Macaca mulatta EGK_00344 (Basement membrane-specific heparan sulfate proteoglycan core protein)

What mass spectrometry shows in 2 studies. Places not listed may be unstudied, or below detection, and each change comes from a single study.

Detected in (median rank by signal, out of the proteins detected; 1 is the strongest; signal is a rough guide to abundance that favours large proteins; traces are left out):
  aortic arch — rank 55 of 4800 (1 study)
  carotid artery — rank 70 of 4500 (1 study)
  lung — rank 96 of 6200 (1 study)
  fallopian tube — rank 110 of 6400 (1 study)
  femoral artery — rank 88 of 3500 (1 study)
  cecum — rank 120 of 6500 (1 study)
  femoral vein — rank 98 of 3300 (1 study)
  kidney — rank 140 of 5900 (1 study)
  ileocecum — rank 140 of 5300 (1 study)
  uterus — rank 160 of 4800 (1 study)
  thyroid gland — rank 160 of 5000 (1 study)
  stomach — rank 250 of 6600 (1 study)
  adrenal gland — rank 270 of 7100 (1 study)
  skin of back — rank 240 of 5300 (1 study)
  ovary — rank 270 of 4400 (1 study)
  facial skin — rank 260 of 3400 (1 study)
  pituitary gland — rank 420 of 7200 (1 study)
  spleen — rank 440 of 6400 (1 study)
  heart — rank 320 of 3300 (1 study)
  duodenum — rank 460 of 5900 (1 study)
  aqueous humor — rank 84 of 170 (1 study)
  thymus — rank 600 of 6800 (1 study)
  pancreas — rank 690 of 5300 (1 study)
  skeletal muscle — rank 460 of 2000 (1 study)
  liver — rank 1200 of 4900 (1 study)
  frontal pole — rank 2000 of 6000 (1 study)
  supramarginal gyrus — rank 2200 of 6200 (1 study)
  hypothalamus — rank 2300 of 6100 (1 study)
  hippocampus — rank 2600 of 5800 (1 study)

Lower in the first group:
  aqueous humor of rhesus macaques with porcine corneal xenografts | rejection ongoing vs surviving non-rejected graft | 5.2× (n=5)